Danio rerio rbm4.2 – RNA-binding motif protein 4.2

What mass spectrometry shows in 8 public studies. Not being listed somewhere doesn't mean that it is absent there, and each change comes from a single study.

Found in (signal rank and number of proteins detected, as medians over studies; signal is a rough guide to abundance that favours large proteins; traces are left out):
- PAC2 cells	rank 490 of 6400 (1 study)
- embryo	rank 300 of 1500 (1 study)
- larva	rank 300 of 1300 (1 study)
- endothelial cells	rank 380 of 2000 (1 study)
- testis	rank 340 of 1100 (1 study)
- larval trunk	rank 880 of 5700 (1 study)
- atrium	rank 900 of 5300 (1 study)
- ventricle	rank 950 of 5000 (1 study)
- eye	rank 1300 of 2700 (1 study)